## Gallus gallus apoAIV Apolipoprotein AIV

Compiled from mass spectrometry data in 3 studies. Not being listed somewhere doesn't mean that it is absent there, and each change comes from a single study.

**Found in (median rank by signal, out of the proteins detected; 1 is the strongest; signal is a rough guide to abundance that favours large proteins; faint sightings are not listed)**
* skeletal muscle  rank 79 of 1000 (1 study)
* liver  rank 380 of 1200 (1 study)
* DT40 cells  rank 1200 of 6100 (1 study)

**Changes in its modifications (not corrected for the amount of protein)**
* S258 phosphorylation (O93601): diapause (cold storage at 16 °C for about a week) vs fresh [chicken embryos (blastoderm)]: 1.5-fold higher (n=3)
* S258 phosphorylation (O93601): 4 h incubation at 37.8 °C vs diapause [chicken embryos (blastoderm)]: 1.7-fold lower (n=3)